## rplJ, Large ribosomal subunit protein uL10 in Staphylococcus aureus [Q2G0N9]

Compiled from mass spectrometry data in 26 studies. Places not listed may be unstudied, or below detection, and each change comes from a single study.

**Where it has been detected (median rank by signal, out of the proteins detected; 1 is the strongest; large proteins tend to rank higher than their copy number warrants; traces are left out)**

• cultured cells; #71 of 1300 (22 studies, middle half 57 to 110)

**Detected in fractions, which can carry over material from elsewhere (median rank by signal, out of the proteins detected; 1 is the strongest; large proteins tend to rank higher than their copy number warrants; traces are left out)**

• cultured cells, cell surface; #37 of 560 (3 studies, 31 to 150)
• cultured cells, culture medium; #100 of 1000 (2 studies, 92 to 110)
• cultured cells, cytoplasm; #130 of 730 (1 study)
• cultured cells, insoluble fraction; #150 of 600 (1 study)

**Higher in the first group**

• 6 h vs 3 h of growth — cells of Staphylococcus aureus USA300 LAC grown in TSB — 2.3× (n=4)

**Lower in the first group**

• A549 cell infection environment vs TSB medium — ciprofloxacin-resistant Staphylococcus aureus (strain NCTC 8325 background) — 2.4× (n=3)
• A549 cell infection environment vs TSB medium — ciprofloxacin-sensitive Staphylococcus aureus (strain NCTC 8325 background) — 2× (n=3)
• 6 h vs 3 h of growth — secreted proteins from Staphylococcus aureus USA300 LAC cultures grown in TSB — 2.6× (n=4)
• 16 h vs 3 h of growth — secreted proteins from Staphylococcus aureus USA300 LAC cultures grown in TSB — 2× (n=4)
• cefazolin (16 µg/mL) vs untreated — Staphylococcus aureus USA300 JE2 cultures in BHI broth — 2.6× (n=3)
• growth in milk vs growth on BHI — Staphylococcus aureus JE2 (MRSA) cultures grown on agar — 2.3× (n=5)
• growth in milk vs growth on bovine serum — Staphylococcus aureus JE2 (MRSA) cultures grown on agar — 2.3× (n=5)

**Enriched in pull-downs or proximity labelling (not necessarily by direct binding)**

• 3 µM L15 probe vs DMSO — Staphylococcus aureus USA300 Lac (JE2) cells, UV-irradiated, biotin-clicked and streptavidin-enriched — 2.1× (n=4)
• 6 µM L15 probe vs DMSO — Staphylococcus aureus USA300 Lac (JE2) cells, UV-irradiated, biotin-clicked and streptavidin-enriched — 2.7× (n=4)